## ABR – Active breakpoint cluster region-related protein in Homo sapiens (entries 1 to 211 of 635)

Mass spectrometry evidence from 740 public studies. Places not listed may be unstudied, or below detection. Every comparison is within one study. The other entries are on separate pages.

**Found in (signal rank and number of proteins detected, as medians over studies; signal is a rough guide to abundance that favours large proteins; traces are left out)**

  lung endothelial cells	rank 150 of 8500 (1 study)
  brain endothelial cells	rank 160 of 8500 (1 study)
  kidney endothelial cells	rank 180 of 8500 (1 study)
  cardiac endothelial cells	rank 180 of 8400 (1 study)
  liver endothelial cells	rank 210 of 8400 (1 study)
  blood outgrowth endothelial cells	rank 210 of 8300 (1 study)
  iPSC-derived retinal pigment epithelium	rank 490 of 7600 (1 study)
  HMy2.C1R cells	rank 710 of 7700 (1 study)
  giant cell tumor of bone cells	rank 760 of 7000 (1 study)
  MUTZ-3 cells	rank 590 of 4200 (1 study)
  osteoblasts	rank 770 of 7100 (1 study)
  OCI-Ly1 cells	rank 860 of 7900 (1 study)
  temporal cortex	rank 690 of 4800 (2 studies, 530 to 860)
  retinal pigment epithelium	rank 870 of 7100 (1 study)
  BT40 cells	rank 730 of 4600 (1 study)
  prefrontal cortex	rank 790 of 5000 (2 studies, 560 to 1000)
  perirhinal cortex	rank 780 of 4900 (1 study)
  iPSC-derived microglia	rank 910 of 6500 (3 studies, 590 to 1600)
  entorhinal cortex	rank 790 of 4800 (1 study)
  circulating osteoprogenitor cells	rank 620 of 2900 (1 study)
  iPSC-derived neuronal cells	rank 1000 of 7600 (1 study)
  CA1 region of hippocampus	rank 860 of 5300 (1 study)
  dentate gyrus	rank 850 of 4900 (1 study)
  cerebral cortex	rank 950 of 5500 (5 studies, 530 to 2600)
  tumor interstitial fluid	rank 630 of 2200 (1 study)
  hippocampus	rank 850 of 4100 (4 studies, 810 to 960)
  microglia	rank 1200 of 7200 (1 study)
  kidney tubular epithelial cells	rank 1300 of 9200 (1 study)
  myocardium	rank 1100 of 6000 (1 study)
  GSC456 glioblastoma stem cells	rank 1200 of 7000 (1 study)
  LM2 cells	rank 1200 of 7400 (1 study)
  substantia nigra	rank 1000 of 5000 (2 studies)
  MEL202 R625G-DEG cells	rank 1300 of 7900 (1 study)
  low-grade serous ovarian cancer cells	rank 840 of 3400 (1 study)
  brain parenchyma	rank 340 of 570 (1 study)
  osteosarcoma cells	rank 1200 of 7100 (1 study)
  renal proximal tubular epithelial cells (Homo sapiens with BK polyomavirus)	rank 1300 of 7500 (1 study)
  renal proximal tubular epithelial cells	rank 1400 of 7500 (1 study)
  Purkinje cells	rank 920 of 3400 (1 study)
  iPSC-derived neurons	rank 1400 of 7500 (4 studies, 1100 to 2200)
  memory T cells	rank 1200 of 5500 (1 study)
  aortic endothelial cells	rank 1300 of 6100 (2 studies, 170 to 2400)
  cervical squamous cell carcinoma cells	rank 1400 of 6300 (1 study)
  macrophages	rank 1000 of 3600 (2 studies, 900 to 1200)
  H4 cells	rank 1200 of 5100 (1 study)
  olfactory bulb	rank 940 of 3000 (2 studies, 780 to 1100)
  SNU-C5 cells (Homo sapiens with Escherichia coli)	rank 1600 of 9100 (1 study)
  white matter	rank 1000 of 3600 (3 studies, 650 to 1700)
  CD34+ hematopoietic stem/progenitor cells	rank 1500 of 7000 (1 study)
  HUVEC-CS cells	rank 1400 of 5900 (1 study)
  pleura	rank 1300 of 5500 (1 study)
  temporal lobe	rank 1100 of 3800 (1 study)
  cortical organoids	rank 1300 of 4900 (4 studies, 1000 to 3300)
  SNU-C5 cells	rank 1600 of 8000 (1 study)
  HCCLM3 cells	rank 1400 of 5800 (1 study)
  ARPE-19 cells	rank 1500 of 6600 (2 studies, 1200 to 1900)
  HFFF2 cells (Homo sapiens with Human betaherpesvirus 5)	rank 1600 of 6800 (1 study)
  synovial membrane	rank 1600 of 7000 (1 study)
  TIG-3 cells	rank 1600 of 6700 (1 study)
  bone marrow mesenchymal stem cells	rank 1400 of 5500 (2 studies, 1100 to 1800)
  neuroepithelial stem cells	rank 1100 of 3200 (1 study)
  iPSC-derived neural cells	rank 1800 of 8300 (1 study)
  JJN-3 cells	rank 1800 of 8400 (1 study)
  mammary epithelial and breast cancer cell lines	rank 1300 of 4300 (1 study)
  HFFF2 cells	rank 1600 of 6700 (1 study)
  iPSC-derived macrophages	rank 1300 of 4500 (4 studies, 860 to 1900)
  UM-UC-3 cells	rank 1300 of 4100 (2 studies, 1100 to 1400)
  mesangial cells	rank 1700 of 6800 (1 study)
  SK-MEL-28 cells	rank 2100 of 11000 (1 study)
  middle temporal gyrus	rank 1200 of 3200 (1 study)
  LS180 cells	rank 2100 of 11000 (1 study)
  brain	rank 1400 of 4500 (4 studies, 920 to 2700)
  hTERT RPE-1 cells	rank 1700 of 7100 (3 studies, 1300 to 2900)
  metastatic pancreatic ductal adenocarcinoma tumor	rank 1700 of 7000 (1 study)
  GP2d cells	rank 1600 of 6200 (1 study)
  monocytes (Homo sapiens with Zika virus)	rank 1100 of 2800 (1 study)
  monocyte-derived macrophages	rank 1500 of 5000 (8 studies, middle half 1200 to 1600)
  A549 cells (Homo sapiens with Influenza B virus)	rank 1500 of 5300 (1 study)
  NCI-H1568 cells	rank 1800 of 7200 (1 study)
  iPSC-derived astrocytes (Homo sapiens with JC polyomavirus)	rank 1900 of 7600 (1 study)
  tumor-associated macrophages	rank 1500 of 4700 (2 studies, 1300 to 1700)
  midbrain organoids	rank 1700 of 6300 (1 study)
  UPMM2 cells	rank 1200 of 3000 (1 study)
  bladder cancer cell lines	rank 1500 of 4900 (1 study)
  iPSC-derived cardioids	rank 1500 of 4600 (1 study)
  K029A cells	rank 1800 of 6600 (1 study)
  Mast97 cells	rank 2100 of 8700 (1 study)
  amygdala	rank 910 of 1700 (1 study)
  luminal progenitor cells	rank 1700 of 5800 (1 study)
  colon organoids	rank 1600 of 5400 (2 studies, 980 to 2300)
  brainstem	rank 1400 of 4000 (1 study)
  BT-549 cells	rank 1900 of 7000 (3 studies, 1200 to 1900)
  A549 cells (Homo sapiens with Influenza A virus)	rank 1900 of 7100 (4 studies, 1300 to 2400)
  MAST109 cells	rank 2100 of 8700 (1 study)
  U-87 MG cells	rank 1600 of 5200 (4 studies, 1000 to 2300)
  naive T cells	rank 1700 of 5400 (1 study)
  urothelial cells	rank 2000 of 7500 (1 study)
  KCNR cells	rank 2100 of 8700 (1 study)
  chronic lymphocytic leukemia cells	rank 1400 of 3800 (3 studies, 1300 to 2600)
  HFFF-TERT fibroblasts (Homo sapiens with human cytomegalovirus)	rank 1700 of 5800 (1 study)
  urothelial cells (Homo sapiens with BK polyomavirus)	rank 2000 of 7500 (1 study)
  ovarian clear cell carcinoma cells	rank 1800 of 6100 (1 study)
  intestinal epithelial cell monolayers	rank 1700 of 5500 (1 study)
  differentiated neurons	rank 1300 of 3200 (1 study)
  HPNE cells	rank 1600 of 4900 (1 study)
  fibroblasts (Homo sapiens with human cytomegalovirus)	rank 1900 of 6600 (1 study)
  glioblastoma tumor	rank 1300 of 3100 (1 study)
  colon goblet cells	rank 1900 of 6800 (1 study)
  MV4-11 cells	rank 2000 of 6700 (5 studies, 1900 to 2600)
  GAMG cells	rank 2000 of 7000 (2 studies, 1700 to 2300)
  EGI-1 cells	rank 1800 of 5800 (1 study)
  U1 cells (Homo sapiens with Human immunodeficiency virus 1)	rank 1900 of 6400 (1 study)
  tear fluid	rank 1300 of 3100 (3 studies, 1200 to 2000)
  sensorimotor cortex	rank 1400 of 3200 (1 study)
  RPE1 cells	rank 1600 of 4600 (3 studies, 1000 to 2600)
  foreskin fibroblasts	rank 2100 of 7200 (1 study)
  blood serum	rank 890 of 1300 (1 study)
  H441 cells	rank 2200 of 7700 (2 studies)
  A375 cells	rank 1900 of 6100 (11 studies, middle half 1600 to 2500)
  WM239A cells	rank 2100 of 7200 (1 study)
  adipose-derived stem cells	rank 1400 of 3100 (1 study)
  HPAF-II cells	rank 1700 of 4900 (1 study)
  A549 cells	rank 2000 of 6700 (22 studies, middle half 1800 to 2600)
  femoral artery	rank 1500 of 3600 (1 study)
  peripheral blood mononuclear cells	rank 1900 of 6100 (4 studies, 1600 to 3700)
  A-498 cells	rank 1800 of 5300 (2 studies, 1500 to 2200)
  bone marrow mesenchymal progenitor cells	rank 1500 of 3500 (1 study)
  mammary xenograft tumor (Homo sapiens with Mus musculus)	rank 2300 of 8100 (1 study)
  THP-1 cells	rank 1900 of 5500 (14 studies, middle half 1400 to 2500)
  iPSC-derived cortical neurons	rank 1900 of 5500 (2 studies, 940 to 2800)
  colorectal cancer organoids	rank 2000 of 6200 (3 studies, 1600 to 2000)
  heart left ventricle	rank 2100 of 6800 (2 studies, 1800 to 2500)
  THP-1 macrophages (Homo sapiens with Vaccinia virus)	rank 2200 of 7200 (1 study)
  induced neurons	rank 2100 of 6700 (4 studies, 1800 to 3100)
  MNT-1 cells	rank 2000 of 5800 (2 studies, 1500 to 2500)
  fibroblasts (Homo sapiens with Murine respirovirus)	rank 2200 of 7300 (1 study)
  KBM-7 cells	rank 2300 of 7500 (1 study)
  HLE-B3 cells	rank 1800 of 4600 (1 study)
  Merkel cell carcinoma xenograft tumor (Homo sapiens with Mus musculus)	rank 2700 of 11000 (1 study)
  thoracic aorta	rank 2200 of 6800 (1 study)
  AsPC-1 cells	rank 1900 of 5300 (2 studies, 1500 to 2300)
  CD4+CCR6+ T cells	rank 1900 of 5000 (1 study)
  fibroblasts	rank 2200 of 7000 (4 studies, 1700 to 4500)
  mesenchymal stem cells	rank 2100 of 6300 (3 studies, 1600 to 2200)
  cardiac organoids	rank 1900 of 5200 (2 studies, 1200 to 2600)
  neutrophils	rank 1500 of 3100 (4 studies, 1100 to 2200)
  intermediate monocytes	rank 1700 of 4100 (1 study)
  1BR3-hTERT cells	rank 2300 of 7400 (1 study)
  frontal cortex	rank 1700 of 3900 (4 studies, 350 to 2100)
  intestinal organoid monolayers (Homo sapiens with microbial community)	rank 2100 of 6300 (1 study)
  EA.hy926 cells	rank 2400 of 7900 (2 studies, 2100 to 2700)
  MCF7 and T47D cells	rank 2300 of 7400 (1 study)
  HFFF-TERT fibroblasts	rank 2200 of 6900 (2 studies, 1500 to 3000)
  low-grade serous ovarian carcinoma cell lines	rank 2000 of 5500 (1 study)
  H1299 cells	rank 2300 of 7300 (3 studies, 2300 to 2400)
  bronchoalveolar lavage fluid	rank 1800 of 4600 (1 study)
  CD8+ CAR-T cells	rank 2200 of 6400 (1 study)
  gingival fibroblasts (Homo sapiens with Human alphaherpesvirus 1)	rank 2000 of 5200 (1 study)
  Panc-1 cells	rank 2200 of 6600 (5 studies, 1000 to 2500)
  JeKo-1 cells	rank 2000 of 5500 (1 study)
  organotypic epidermis	rank 2200 of 6700 (1 study)
  patient-derived tumoroids	rank 2200 of 6600 (1 study)
  parietal cortex	rank 1700 of 3700 (1 study)
  A549 cells (Homo sapiens with Human adenovirus C serotype 5)	rank 2100 of 5600 (1 study)
  MDA-MB-231 cells	rank 2100 of 5600 (22 studies, middle half 1600 to 2600)
  podocytes	rank 1400 of 2700 (2 studies, 1400 to 1500)
  BT-20 cells	rank 2500 of 8100 (1 study)
  HFE145 cells	rank 1400 of 2400 (1 study)
  HFFF-TERT fibroblasts (Homo sapiens with Vaccinia virus)	rank 2300 of 6900 (2 studies, 1500 to 3100)
  JHOC-5 cells	rank 2300 of 6900 (2 studies, 1500 to 3100)
  RPTEC/TERT1 cells	rank 1600 of 3300 (2 studies, 1400 to 1800)
  embryoid bodies	rank 2400 of 7200 (1 study)
  iPSC-derived astrocytes	rank 2300 of 6800 (4 studies, 1800 to 3700)
  MFM223 and MDA-MB-231 cells	rank 2300 of 6900 (1 study)
  colorectal adenoma	rank 2000 of 5200 (2 studies, 1800 to 2300)
  pancreatic tumor	rank 2600 of 8200 (2 studies, 2400 to 2800)
  A549-ACE2 cells (Homo sapiens with Severe acute respiratory syndrome coronavirus 2)	rank 2200 of 6000 (2 studies, 2100 to 2300)
  THP-1 macrophages	rank 2000 of 4800 (10 studies, middle half 1400 to 2400)
  glioma stem cells	rank 2600 of 8500 (2 studies, 2200 to 3000)
  NB1 cells	rank 2600 of 8300 (2 studies, 2200 to 3100)
  monocytes	rank 1700 of 3400 (2 studies, 1200 to 2100)
  melanoma	rank 2500 of 7400 (2 studies, 2200 to 2700)
  T cells	rank 2100 of 5300 (2 studies)
  enteroids	rank 2300 of 6300 (1 study)
  1321N1 cells	rank 3000 of 11000 (1 study)
  MCF7-TR cells	rank 1600 of 3100 (1 study)
  synovial fibroblasts	rank 2300 of 6000 (1 study)
  MKN45 cells	rank 1500 of 2400 (1 study)
  occipital cortex	rank 1800 of 3800 (1 study)
  MOLM-13 cells	rank 2600 of 7600 (2 studies)
  iPSC-derived midbrain progenitor cells	rank 2400 of 6700 (1 study)
  cancer cell lines	rank 2400 of 6600 (1 study)
  DKFZ-BT40 cells	rank 2200 of 5600 (1 study)
  cancer-associated fibroblasts	rank 2400 of 6700 (2 studies, 2200 to 2700)
  embryonic stem cells	rank 2900 of 9300 (2 studies, 2500 to 3300)
  A549-ACE2 cells	rank 2300 of 6000 (2 studies)
  transplanted colon organoids	rank 2100 of 4700 (1 study)
  A549-ACE2 cells (Homo sapiens with Severe acute respiratory syndrome-related coronavirus)	rank 2300 of 5700 (1 study)
  A549 cells (Homo sapiens with Severe acute respiratory syndrome coronavirus 2)	rank 1900 of 4100 (4 studies, 1800 to 2300)
  Ramos cells	rank 2500 of 6700 (2 studies, 2200 to 2700)
  HFFF-TERT fibroblasts (Homo sapiens with Human betaherpesvirus 5)	rank 2500 of 7000 (2 studies, 2200 to 2800)
  Panc 10.05 cells	rank 2200 of 5500 (1 study)
  THP-1 cells (Homo sapiens with Mycobacterium marinum)	rank 1700 of 3100 (1 study)
  lung	rank 2800 of 8800 (3 studies, 2500 to 3600)
  blood neutrophils	rank 1900 of 4000 (6 studies, 1100 to 2300)
  paraganglioma	rank 1800 of 3500 (1 study)
  trophectoderm stem cells	rank 1700 of 3000 (1 study)
  HT-1080 cells	rank 2200 of 5000 (5 studies, 1600 to 3000)
  HPAC cells	rank 2400 of 6100 (1 study)
  HEK293 Flp-In cells	rank 2800 of 8400 (1 study)
  SW620 cells	rank 2600 of 6800 (3 studies, 1800 to 2800)